== PRKCI (Protein kinase C), Gallus gallus ==

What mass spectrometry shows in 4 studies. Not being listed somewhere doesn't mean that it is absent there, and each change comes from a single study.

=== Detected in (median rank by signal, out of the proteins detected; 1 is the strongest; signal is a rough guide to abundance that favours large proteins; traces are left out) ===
* chondrogenic micromass culture; rank 2900 of 5900 (1 study)
* midbrain; rank 2900 of 5800 (1 study)
* brain; rank 3300 of 6300 (1 study)
* bursa of Fabricius (Gallus gallus with Reticuloendotheliosis virus); rank 3300 of 5600 (1 study)